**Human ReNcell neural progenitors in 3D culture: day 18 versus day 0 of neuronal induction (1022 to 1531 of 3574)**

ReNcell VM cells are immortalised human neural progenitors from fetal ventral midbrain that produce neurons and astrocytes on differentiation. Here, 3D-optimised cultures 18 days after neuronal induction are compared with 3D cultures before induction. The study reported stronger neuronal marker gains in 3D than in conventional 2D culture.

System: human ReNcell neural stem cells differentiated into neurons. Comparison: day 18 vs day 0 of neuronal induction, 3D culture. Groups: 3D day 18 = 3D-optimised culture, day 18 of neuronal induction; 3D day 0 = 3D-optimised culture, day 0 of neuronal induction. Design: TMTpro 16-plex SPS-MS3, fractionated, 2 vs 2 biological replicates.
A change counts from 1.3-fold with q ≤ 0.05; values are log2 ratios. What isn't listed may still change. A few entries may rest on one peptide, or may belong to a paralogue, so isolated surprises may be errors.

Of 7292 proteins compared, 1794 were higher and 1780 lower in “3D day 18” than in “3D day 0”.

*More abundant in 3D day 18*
• ADGRG1 | +1.1, 2/2 agree
• MGST1 | +1.1, 2/2 agree
• BGN | +1.1, 2/2 agree
• DTNA | +1.1, 2/2 agree
• NIPSNAP3A | +1.1, 2/2 agree
• PTPRE | +1.1, 2/2 agree
• AHCYL1 | +1.1, 2/2 agree
• SLC25A11 | +1.1, 2/2 agree
• MFSD3 | +1.0, 2/2 agree
• GPC6 | +1.0, 2/2 agree
• HS6ST1 | +1.0, 2/2 agree
• MGST3 | +1.0, 2/2 agree
• CYB5R3 | +1.0, 2/2 agree
• MAPK8IP3 | +1.0, 2/2 agree
• TOB2 | +1.0, 2/2 agree
• TMEM63B | +1.0, 2/2 agree
• SNX8 | +1.0, 2/2 agree
• INPP5K | +1.0, 2/2 agree
• FAM169A | +1.0, 2/2 agree
• PELI2 | +1.0, 2/2 agree
• IRF4 | +1.0, 2/2 agree
• BCKDHA | +1.0, 2/2 agree
• AP2S1 | +1.0, 2/2 agree
• RAP2C | +1.0, 2/2 agree
• APMAP | +1.0, 2/2 agree
• ACAA1 | +1.0, 2/2 agree
• ILVBL | +1.0, 2/2 agree
• DNAJB5 | +1.0, 2/2 agree
• ACADS | +1.0, 2/2 agree
• CORO2B | +1.0, 2/2 agree
• ABCB6 | +1.0, 2/2 agree
• STON2 | +1.0, 2/2 agree
• SIAE | +1.0, 2/2 agree
• SBF2 | +1.0, 2/2 agree
• GEM | +1.0, 2/2 agree
• EFHD1 | +1.0, 2/2 agree
• EBF3 | +1.0, 2/2 agree
• MTMR11 | +1.0, 2/2 agree
• PPP2R5B | +1.0, 2/2 agree
• PABIR1 | +1.0, 2/2 agree
• SLC6A8 | +1.0, 2/2 agree
• TAOK3 | +1.0, 2/2 agree
• IL10RB | +1.0, 2/2 agree
• PAK1 | +1.0, 2/2 agree
• HADHB | +1.0, 2/2 agree
• SAMD8 | +1.0, 2/2 agree
• HSD17B10 | +1.0, 2/2 agree
• ACAD11 | +1.0, 2/2 agree
• DECR1 | +1.0, 2/2 agree
• F3 | +1.0, 2/2 agree
• AP5M1 | +1.0, 2/2 agree
• ANO8 | +1.0, 2/2 agree
• TSPAN14 | +1.0, 2/2 agree
• DHRS7 | +1.0, 2/2 agree
• PLXNC1 | +1.0, 2/2 agree
• GRID1 | +1.0, 2/2 agree
• CPS1 | +1.0, 2/2 agree
• DHRS7B | +1.0, 2/2 agree
• BBS9 | +1.0, 2/2 agree
• RAB18 | +1.0, 2/2 agree
• PPP2R5A | +1.0, 2/2 agree
• FAS | +1.0, 2/2 agree
• TAPBP | +1.0, 2/2 agree
• SDR39U1 | +1.0, 2/2 agree
• PRKCE | +1.0, 2/2 agree
• TDRD7 | +1.0, 2/2 agree
• SLC16A2 | +1.0, 2/2 agree
• CLIP3 | +1.0, 2/2 agree
• ITFG1 | +1.0, 2/2 agree
• RAB39B | +1.0, 2/2 agree
• ANXA7 | +1.0, 2/2 agree
• EPB41L1 | +1.0, 2/2 agree
• PMVK | +1.0, 2/2 agree
• C4orf36 | +1.0, 2/2 agree
• GNAI2 | +1.0, 2/2 agree
• ADAMTS4 | +1.0, 2/2 agree
• ABHD16A | +1.0, 2/2 agree
• MMUT | +1.0, 2/2 agree
• APOOL | +1.0, 2/2 agree
• NAXD | +1.0, 2/2 agree
• VAC14 | +1.0, 2/2 agree
• VCAN | +1.0, 2/2 agree
• SH3RF3 | +1.0, 2/2 agree
• HADHA | +1.0, 2/2 agree
• MCUB | +1.0, 2/2 agree
• EEPD1 | +1.0, 2/2 agree
• CHST14 | +1.0, 2/2 agree
• ABCA13 | +1.0, 2/2 agree
• ACOT13 | +1.0, 2/2 agree
• MARK4 | +1.0, 2/2 agree
• HEG1 | +1.0, 2/2 agree
• RIGI | +1.0, 2/2 agree
• TMEM11 | +1.0, 2/2 agree
• EXOC6B | +1.0, 2/2 agree
• ATP1B1 | +1.0, 2/2 agree
• TMEM17 | +1.0, 2/2 agree
• GPRC5B | +1.0, 2/2 agree
• FN1 | +1.0, 2/2 agree
• OSBPL7 | +1.0, 2/2 agree
• DIPK1A | +1.0, 2/2 agree
• PIP4P1 | +1.0, 2/2 agree
• EFNB3 | +1.0, 2/2 agree
• MCU | +1.0, 2/2 agree
• ABCB7 | +1.0, 2/2 agree
• TMEM201 | +1.0, 2/2 agree
• LBH | +1.0, 2/2 agree
• SLC5A6 | +1.0, 2/2 agree
• RGL2 | +1.0, 2/2 agree
• KRIT1 | +1.0, 2/2 agree
• ALDH7A1 | +1.0, 2/2 agree
• RALGAPB | +1.0, 2/2 agree
• CPE | +1.0, 2/2 agree
• ERAP2 | +1.0, 2/2 agree
• NAGK | +1.0, 2/2 agree
• ARL6IP5 | +1.0, 2/2 agree
• PRKAG2 | +1.0, 2/2 agree
• SNX18 | +1.0, 2/2 agree
• BDH1 | +1.0, 2/2 agree
• CCDC51 | +1.0, 2/2 agree
• EXOC2 | +1.0, 2/2 agree
• PHKB | +1.0, 2/2 agree
• IRF9 | +1.0, 2/2 agree
• MAGED2 | +1.0, 2/2 agree
• KIF1A | +1.0, 2/2 agree
• ZFYVE27 | +1.0, 2/2 agree
• GNAZ | +1.0, 2/2 agree
• ECI2 | +1.0, 2/2 agree
• ITPKB | +1.0, 2/2 agree
• ANKIB1 | +1.0, 2/2 agree
• ZFYVE26 | +1.0, 2/2 agree
• GGH | +1.0, 2/2 agree
• CHST11 | +1.0, 2/2 agree
• PRKG1 | +1.0, 2/2 agree
• FBXL20 | +1.0, 2/2 agree
• BBS7 | +1.0, 2/2 agree
• SPAG1 | +1.0, 2/2 agree
• RAB4B | +1.0, 2/2 agree
• ADAMTS15 | +1.0, 2/2 agree
• SPARCL1 | +0.9, 2/2 agree
• CCDC88C | +0.9, 2/2 agree
• TBC1D10A | +0.9, 2/2 agree
• RAB28 | +0.9, 2/2 agree
• PTPRA | +0.9, 2/2 agree
• CRYZ | +0.9, 2/2 agree
• TEX2 | +0.9, 2/2 agree
• TANGO2 | +0.9, 2/2 agree
• PDIA5 | +0.9, 2/2 agree
• DCLK2 | +0.9, 2/2 agree
• FZD7 | +0.9, 2/2 agree
• CCPG1 | +0.9, 2/2 agree
• GPD2 | +0.9, 2/2 agree
• C18orf32 | +0.9, 2/2 agree
• RAP1B | +0.9, 2/2 agree
• RAB31 | +0.9, 2/2 agree
• NAT8L | +0.9, 2/2 agree
• PAG1 | +0.9, 2/2 agree
• SARM1 | +0.9, 2/2 agree
• WDR37 | +0.9, 2/2 agree
• GYS1 | +0.9, 2/2 agree
• RAB3IP | +0.9, 2/2 agree
• ANKFY1 | +0.9, 2/2 agree
• CISD1 | +0.9, 2/2 agree
• BCAM | +0.9, 2/2 agree
• KDSR | +0.9, 2/2 agree
• VPS50 | +0.9, 2/2 agree
• NRP2 | +0.9, 2/2 agree
• GDE1 | +0.9, 2/2 agree
• DENND5A | +0.9, 2/2 agree
• CCDC136 | +0.9, 2/2 agree
• PRR36 | +0.9, 2/2 agree
• IDH2 | +0.9, 2/2 agree
• PHLDA1 | +0.9, 2/2 agree
• FBXL17 | +0.9, 2/2 agree
• UNC119 | +0.9, 2/2 agree
• RAP1A | +0.9, 2/2 agree
• NPTN | +0.9, 2/2 agree
• GPAM | +0.9, 2/2 agree
• BBS1 | +0.9, 2/2 agree
• RAP2B | +0.9, 2/2 agree
• GNA13 | +0.9, 2/2 agree
• AGPAT1 | +0.9, 2/2 agree
• SCAP | +0.9, 2/2 agree
• HSPA12A | +0.9, 2/2 agree
• IFIH1 | +0.9, 2/2 agree
• DCAKD | +0.9, 2/2 agree
• TP53 | +0.9, 2/2 agree
• ENTPD1 | +0.9, 2/2 agree
• L2HGDH | +0.9, 2/2 agree
• TRIM2 | +0.9, 2/2 agree
• ATP5F1A | +0.9, 2/2 agree
• SRGAP1 | +0.9, 2/2 agree
• PPOX | +0.9, 2/2 agree
• ARMH4 | +0.9, 2/2 agree
• MSMO1 | +0.9, 2/2 agree
• PEX2 | +0.9, 2/2 agree
• LMAN2 | +0.9, 2/2 agree
• BCS1L | +0.9, 2/2 agree
• PEX16 | +0.9, 2/2 agree
• NIPSNAP1 | +0.9, 2/2 agree
• CPVL | +0.9, 2/2 agree
• SUCLG1 | +0.9, 2/2 agree
• PEX12 | +0.9, 2/2 agree
• HSD17B4 | +0.9, 2/2 agree
• RNASEL | +0.9, 2/2 agree
• CHCHD6 | +0.9, 2/2 agree
• DIP2A | +0.9, 2/2 agree
• PIGT | +0.9, 2/2 agree
• CPT2 | +0.9, 2/2 agree
• BNIP2 | +0.9, 2/2 agree
• EPHA7 | +0.9, 2/2 agree
• KDM4B | +0.9, 2/2 agree
• PEX10 | +0.9, 2/2 agree
• PLXDC2 | +0.9, 2/2 agree
• CTH | +0.9, 2/2 agree
• KLC4 | +0.9, 2/2 agree
• OTUD1 | +0.9, 2/2 agree
• RAB12 | +0.9, 2/2 agree
• TMEM231 | +0.9, 2/2 agree
• SARAF | +0.9, 2/2 agree
• NFIX | +0.9, 2/2 agree
• ZFP36L1 | +0.9, 2/2 agree
• RPTOR | +0.9, 2/2 agree
• ETFA | +0.9, 2/2 agree
• PCYOX1 | +0.9, 2/2 agree
• BDH2 | +0.9, 2/2 agree
• EXOC1 | +0.9, 2/2 agree
• LAP3 | +0.9, 2/2 agree
• GRIK2 | +0.9, 2/2 agree
• PIGX | +0.9, 2/2 agree
• ARHGEF26 | +0.9, 2/2 agree
• PDE3A | +0.9, 2/2 agree
• EPM2AIP1 | +0.9, 2/2 agree
• SLC35B1 | +0.9, 2/2 agree
• PHKG2 | +0.9, 2/2 agree
• ABCD4 | +0.9, 2/2 agree
• TMOD2 | +0.9, 2/2 agree
• TSC2 | +0.9, 2/2 agree
• GPAA1 | +0.9, 2/2 agree
• BLTP3A | +0.9, 2/2 agree
• TNS1 | +0.9, 2/2 agree
• GLB1 | +0.9, 2/2 agree
• SNX13 | +0.9, 2/2 agree
• KCND3 | +0.9, 2/2 agree
• DEPDC5 | +0.9, 2/2 agree
• HACL1 | +0.9, 2/2 agree
• EPS8 | +0.9, 2/2 agree
• NFKBIL1 | +0.9, 2/2 agree
• AASS | +0.9, 2/2 agree
• SAMM50 | +0.9, 2/2 agree
• DHRS4 | +0.9, 2/2 agree
• PCDHGC3 | +0.9, 2/2 agree
• TRIM3 | +0.9, 2/2 agree
• ALG6 | +0.9, 2/2 agree
• RAB5C | +0.9, 2/2 agree
• ALG11 | +0.9, 2/2 agree

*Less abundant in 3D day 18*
• AKAP13 | -1.0, 2/2 agree
• FKBP1A | -1.0, 2/2 agree
• HNRNPDL | -1.0, 2/2 agree
• BUD23 | -1.0, 2/2 agree
• TMF1 | -1.0, 2/2 agree
• TIMM13 | -1.0, 2/2 agree
• TAGLN2 | -1.0, 2/2 agree
• DAZAP1 | -1.0, 2/2 agree
• LSM6 | -1.0, 2/2 agree
• COX5B | -1.0, 2/2 agree
• FAM50A | -1.0, 2/2 agree
• EIF4H | -1.0, 2/2 agree
• SCG2 | -1.0, 2/2 agree
• SAAL1 | -1.0, 2/2 agree
• MRPL12 | -1.0, 2/2 agree
• MTMR12 | -1.0, 2/2 agree
• AK2 | -1.0, 2/2 agree
• CYP20A1 | -1.0, 2/2 agree
• RBMX | -1.0, 2/2 agree
• NME1 | -1.0, 2/2 agree
• GADD45GIP1 | -1.0, 2/2 agree
• TDP1 | -1.0, 2/2 agree
• ZMAT2 | -1.0, 2/2 agree
• NME2 | -1.0, 2/2 agree
• PRPF3 | -1.0, 2/2 agree
• POLE4 | -1.0, 2/2 agree
• SMAP2 | -1.0, 2/2 agree
• PFDN4 | -1.0, 2/2 agree
• ZC3H18 | -1.0, 2/2 agree
• GTF2E2 | -1.0, 2/2 agree
• NAA25 | -1.0, 2/2 agree
• DIABLO | -1.0, 2/2 agree
• ODAD4 | -1.0, 2/2 agree
• NUP42 | -1.0, 2/2 agree
• RPLP1 | -1.0, 2/2 agree
• CACTIN | -1.0, 2/2 agree
• PFDN6 | -1.0, 2/2 agree
• ACIN1 | -1.0, 2/2 agree
• ATF7 | -1.0, 2/2 agree
• RMDN1 | -1.0, 2/2 agree
• CHAF1B | -1.0, 2/2 agree
• SDC1 | -1.0, 2/2 agree
• UQCC3 | -1.0, 2/2 agree
• MPHOSPH10 | -1.0, 2/2 agree
• GTF2H5 | -1.0, 2/2 agree
• NLE1 | -1.0, 2/2 agree
• STK17A | -1.0, 2/2 agree
• CENPX | -1.0, 2/2 agree
• SDE2 | -1.0, 2/2 agree
• APLP2 | -1.0, 2/2 agree
• SH3BP2 | -1.0, 2/2 agree
• MRPL32 | -1.0, 2/2 agree
• RPP40 | -1.0, 2/2 agree
• MED15 | -1.0, 2/2 agree
• ETNK1 | -1.0, 2/2 agree
• POLD3 | -1.0, 2/2 agree
• GRWD1 | -1.0, 2/2 agree
• APBA3 | -1.0, 2/2 agree
• MTAP | -1.0, 2/2 agree
• MED13 | -1.0, 2/2 agree
• PLS3 | -1.0, 2/2 agree
• TMA16 | -1.0, 2/2 agree
• SNRNP70 | -1.0, 2/2 agree
• PLCB3 | -1.0, 2/2 agree
• CTNNBIP1 | -1.0, 2/2 agree
• WDR89 | -1.0, 2/2 agree
• TALDO1 | -1.0, 2/2 agree
• PPP1R8 | -1.0, 2/2 agree
• RAD23B | -1.0, 2/2 agree
• MRPS35 | -1.0, 2/2 agree
• IDE | -1.0, 2/2 agree
• RBM42 | -1.0, 2/2 agree
• KHSRP | -1.0, 2/2 agree
• GLS | -1.0, 2/2 agree
• SNRNP35 | -1.0, 2/2 agree
• CCS | -1.0, 2/2 agree
• TPD52L2 | -1.0, 2/2 agree
• SDHAF4 | -1.0, 2/2 agree
• STON1 | -1.0, 2/2 agree
• SF3A3 | -1.0, 2/2 agree
• RPL22L1 | -1.0, 2/2 agree
• XRCC4 | -1.0, 2/2 agree
• MCM4 | -1.0, 2/2 agree
• GOT1 | -1.0, 2/2 agree
• ZCCHC3 | -1.0, 2/2 agree
• CKS1B | -1.0, 2/2 agree
• PDXP | -1.0, 2/2 agree
• PSME3IP1 | -1.0, 2/2 agree
• RPL27 | -1.0, 2/2 agree
• EEF1D | -1.0, 2/2 agree
• PDCD10 | -1.0, 2/2 agree
• SPC24 | -1.0, 2/2 agree
• PRMT1 | -1.0, 2/2 agree
• LMX1A | -1.0, 2/2 agree
• CENPO | -1.0, 2/2 agree
• WLS | -1.0, 2/2 agree
• ANXA2 | -1.0, 2/2 agree
• CREB1 | -1.0, 2/2 agree
• ERI1 | -1.0, 2/2 agree
• CGREF1 | -1.0, 2/2 agree
• TNRC6B | -1.0, 2/2 agree
• RBBP7 | -1.0, 2/2 agree
• COX17 | -1.0, 2/2 agree
• HYPK | -1.0, 2/2 agree
• HOXB4 | -1.0, 2/2 agree
• MAZ | -1.0, 2/2 agree
• NMRAL1 | -1.0, 2/2 agree
• MYH9 | -1.0, 2/2 agree
• PMS1 | -1.0, 2/2 agree
• NOP53 | -1.0, 2/2 agree
• PRRC1 | -1.0, 2/2 agree
• PET100 | -1.0, 2/2 agree
• CGN | -1.0, 2/2 agree
• PRTFDC1 | -1.0, 2/2 agree
• ENOSF1 | -1.0, 2/2 agree
• CBX1 | -1.0, 2/2 agree
• CPOX | -1.0, 2/2 agree
• FDPS | -1.0, 2/2 agree
• RRP9 | -1.0, 2/2 agree
• DIAPH3 | -1.0, 2/2 agree
• NCOR2 | -1.0, 2/2 agree
• NDUFA4 | -1.0, 2/2 agree
• REXO2 | -1.0, 2/2 agree
• MRPL33 | -0.9, 2/2 agree
• RERE | -0.9, 2/2 agree
• ACO1 | -0.9, 2/2 agree
• PUS7 | -0.9, 2/2 agree
• ZNF106 | -0.9, 2/2 agree
• CDC42EP1 | -0.9, 2/2 agree
• BAZ1A | -0.9, 2/2 agree
• ADSL | -0.9, 2/2 agree
• EML3 | -0.9, 2/2 agree
• RBM8A | -0.9, 2/2 agree
• UBAP2 | -0.9, 2/2 agree
• SCPEP1 | -0.9, 2/2 agree
• BRD2 | -0.9, 2/2 agree
• EIF1AY | -0.9, 2/2 agree
• DSCC1 | -0.9, 2/2 agree
• PAAF1 | -0.9, 2/2 agree
• TWSG1 | -0.9, 2/2 agree
• EWSR1 | -0.9, 2/2 agree
• FGF2 | -0.9, 2/2 agree
• MMP14 | -0.9, 2/2 agree
• DYNLT2B | -0.9, 2/2 agree
• COA7 | -0.9, 2/2 agree
• TMSB4X | -0.9, 2/2 agree
• N4BP2L2 | -0.9, 2/2 agree
• ACAT2 | -0.9, 2/2 agree
• ILF2 | -0.9, 2/2 agree
• RREB1 | -0.9, 2/2 agree
• GLRX3 | -0.9, 2/2 agree
• ZNF219 | -0.9, 2/2 agree
• RRP1B | -0.9, 2/2 agree
• CFAP298 | -0.9, 2/2 agree
• ALMS1 | -0.9, 2/2 agree
• DPH7 | -0.9, 2/2 agree
• ISG20L2 | -0.9, 2/2 agree
• MTFR1 | -0.9, 2/2 agree
• PSMG4 | -0.9, 2/2 agree
• NUDT5 | -0.9, 2/2 agree
• RRP15 | -0.9, 2/2 agree
• ECT2 | -0.9, 2/2 agree
• DIAPH1 | -0.9, 2/2 agree
• MRTO4 | -0.9, 2/2 agree
• GPI | -0.9, 2/2 agree
• PIH1D1 | -0.9, 2/2 agree
• LARP1 | -0.9, 2/2 agree
• DNAJC17 | -0.9, 2/2 agree
• PITPNB | -0.9, 2/2 agree
• RBM27 | -0.9, 2/2 agree
• SRA1 | -0.9, 2/2 agree
• WDHD1 | -0.9, 2/2 agree
• GALNT7 | -0.9, 2/2 agree
• ZNF281 | -0.9, 2/2 agree
• ZNF48 | -0.9, 2/2 agree
• NFYC | -0.9, 2/2 agree
• NOLC1 | -0.9, 2/2 agree
• RPL31 | -0.9, 2/2 agree
• GMPS | -0.9, 2/2 agree
• PACSIN2 | -0.9, 2/2 agree
• CHTF8 | -0.9, 2/2 agree
• ARPC1B | -0.9, 2/2 agree
• PSMB1 | -0.9, 2/2 agree
• TOGARAM1 | -0.9, 2/2 agree
• CALD1 | -0.9, 2/2 agree
• KMT2A | -0.9, 2/2 agree
• SGF29 | -0.9, 2/2 agree
• MSANTD4 | -0.9, 2/2 agree
• CNN3 | -0.9, 2/2 agree
• PDRG1 | -0.9, 2/2 agree
• LEO1 | -0.9, 2/2 agree
• TIMELESS | -0.9, 2/2 agree
• LGMN | -0.9, 2/2 agree
• PLCE1 | -0.9, 2/2 agree
• NUMA1 | -0.9, 2/2 agree
• PPHLN1 | -0.9, 2/2 agree
• MRTFA | -0.9, 2/2 agree
• PHF5A | -0.9, 2/2 agree
• RPL37 | -0.9, 2/2 agree
• RPS25 | -0.9, 2/2 agree
• LZTS2 | -0.9, 2/2 agree
• CHTF18 | -0.9, 2/2 agree
• SART1 | -0.9, 2/2 agree
• IRGQ | -0.9, 2/2 agree
• DDB2 | -0.9, 2/2 agree
• TBC1D4 | -0.9, 2/2 agree
• AUTS2 | -0.9, 2/2 agree
• PUF60 | -0.9, 2/2 agree
• MRPL41 | -0.9, 2/2 agree
• TMPO | -0.9, 2/2 agree
• MAPK1IP1L | -0.9, 2/2 agree
• GSTO1 | -0.9, 2/2 agree
• ZFAND1 | -0.9, 2/2 agree
• ZNF700 | -0.9, 2/2 agree
• PTN | -0.9, 2/2 agree
• S100A11 | -0.9, 2/2 agree
• ACOT7 | -0.9, 2/2 agree
• SAE1 | -0.9, 2/2 agree
• H1-10 | -0.9, 2/2 agree
• SPAG5 | -0.9, 2/2 agree
• PPIE | -0.9, 2/2 agree
• C8orf33 | -0.9, 2/2 agree
• SF3B3 | -0.9, 2/2 agree
• PSMB5 | -0.9, 2/2 agree
• BIRC5 | -0.9, 2/2 agree
• EIF4E | -0.9, 2/2 agree
• AK9 | -0.9, 2/2 agree
• METTL17 | -0.9, 2/2 agree
• TAGLN | -0.9, 2/2 agree
• KRI1 | -0.9, 2/2 agree
• NDUFS5 | -0.9, 2/2 agree
• FAM117B | -0.9, 2/2 agree
• MDP1 | -0.9, 2/2 agree
• MED26 | -0.9, 2/2 agree
• TGFBI | -0.9, 2/2 agree
• PSIP1 | -0.9, 2/2 agree
• RANGAP1 | -0.9, 2/2 agree
• DPF2 | -0.9, 2/2 agree
• LRP8 | -0.9, 2/2 agree
• AHCTF1 | -0.9, 2/2 agree
• PDCD2 | -0.9, 2/2 agree
• CIRBP | -0.9, 2/2 agree
• EML4 | -0.9, 2/2 agree
• NCOA5 | -0.9, 2/2 agree
• CEP43 | -0.9, 2/2 agree
• AFAP1 | -0.9, 2/2 agree
• NFIC | -0.9, 2/2 agree
• GOSR1 | -0.9, 2/2 agree
• RTF1 | -0.9, 2/2 agree
• FZD3 | -0.9, 2/2 agree
• PSMB4 | -0.9, 2/2 agree
• MAP3K1 | -0.9, 2/2 agree
• PWP1 | -0.9, 2/2 agree
• PFN1 | -0.9, 2/2 agree
• PSMB7 | -0.8, 2/2 agree